**CNM67 – Chaotic nuclear migration protein 67, Saccharomyces cerevisiae [P53865]**

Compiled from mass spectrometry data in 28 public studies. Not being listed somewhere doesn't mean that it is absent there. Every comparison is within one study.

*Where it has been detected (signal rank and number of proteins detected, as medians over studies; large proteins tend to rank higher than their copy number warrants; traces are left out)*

  cultured cells [rank 2100 of 3700 (19 studies, middle half 1700 to 2400)]

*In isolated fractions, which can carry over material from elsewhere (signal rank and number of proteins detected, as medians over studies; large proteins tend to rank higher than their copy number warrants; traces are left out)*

  cultured cells, chromatin [rank 240 of 4600 (1 study)]
  cultured cells, nucleus [rank 720 of 3400 (1 study)]
  cultured cells, 6,000 g pellet [rank 1000 of 4000 (1 study)]

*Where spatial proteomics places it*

  nuclear envelope (UniProt gives cytoplasm and cytoskeleton) [yeast cells]

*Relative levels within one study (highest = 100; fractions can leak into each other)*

  fractions of cultured cells: 6,000 g pellet 100, 3,000 g pellet 33, 12,000 g pellet 25, 1,000 g pellet 14, down to 78,000 g pellet 1

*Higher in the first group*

  tunicamycin (4 h) vs untreated — wild-type Saccharomyces cerevisiae cells grown in SCD medium — 1.6x (n=4)
  10 h vs 0 h in sporulation medium — diploid SK1 budding yeast cells — 1.7x (n=3)
  cdc20 meiotic null vs wild type, both at 10 h in sporulation medium — diploid SK1 budding yeast cells — 2.7x (n=2)

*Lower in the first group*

  nitrogen limitation (C/N 50) vs carbon limitation — Saccharomyces cerevisiae chemostat cultures at dilution rate 0.2 per hour — 1.3x (n=2)
  ndt80 deletion vs wild type, both at 10 h in sporulation medium — diploid SK1 budding yeast cells — 2x (n=3)

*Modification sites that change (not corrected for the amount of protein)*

  S138 phosphorylation (P53865): nitrogen starvation vs exponential growth, wild type — Saccharomyces cerevisiae wild-type cells grown in synthetic dextrose complete medium — 1.6x lower (n=6)
  S151 phosphorylation (P53865): starvation vs exponential growth — Saccharomyces cerevisiae BY4741 cells — quantified only in Exponential (n=2)
  S17 phosphorylation (P53865): starvation vs exponential growth — Saccharomyces cerevisiae BY4741 cells — 3x lower (n=2)
  S72 phosphorylation (P53865): rim15 deletion vs wild type, both treated with rapamycin for 1 h — Saccharomyces cerevisiae cells grown in synthetic dextrose complete medium — 2.7x higher (n=3)
  S85 phosphorylation (P53865): rim15 deletion vs wild type, both treated with rapamycin for 1 h — Saccharomyces cerevisiae cells grown in synthetic dextrose complete medium — 2.8x lower (n=3)
  S85 phosphorylation (P53865): 80 min (anaphase I) vs 50 min (metaphase I) after prophase I release — meiotic Saccharomyces cerevisiae SK1 GAL-NDT80 GAL4.ER cells synchronised by prophase I arrest and release — 2.6x higher (n=2)
  S85 phosphorylation (P53865): 8 days of starvation vs exponential growth, both untreated — Saccharomyces cerevisiae cells grown in SD medium — quantified only in exponential untreated (n=3)
  S85 phosphorylation (P53865): heat shock vs exponential growth, both untreated — Saccharomyces cerevisiae cells grown in SD medium — 4.3x lower (n=3)
  S85 phosphorylation (P53865): starvation vs exponential growth — Saccharomyces cerevisiae BY4741 cells — 15x lower (n=2)
  S89 phosphorylation (P53865): 8 days of starvation vs exponential growth, both untreated — Saccharomyces cerevisiae cells grown in SD medium — 2.6x lower (n=3)
  S89 phosphorylation (P53865): starvation vs exponential growth — Saccharomyces cerevisiae BY4741 cells — 3.2x lower (n=2)
  T121 phosphorylation (P53865): starvation vs exponential growth — Saccharomyces cerevisiae BY4741 cells — 3.2x lower (n=2)